Drosophila melanogaster SPE, Spaetzle-processing enzyme

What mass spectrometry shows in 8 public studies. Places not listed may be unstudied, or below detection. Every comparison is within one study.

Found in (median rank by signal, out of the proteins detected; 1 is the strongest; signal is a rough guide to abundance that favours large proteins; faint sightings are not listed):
  head | rank 1000 of 4600 (4 studies, 520 to 1500)
  prepupa | rank 1800 of 6900 (1 study)
  larva | rank 1600 of 5100 (2 studies, 1400 to 1700)
  whole body | rank 1700 of 4900 (2 studies, 1600 to 1800)

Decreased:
  dissected guts of adult male Drosophila melanogaster | P. entomophila infection (6 h) vs uninfected | 1.8-fold (n=5)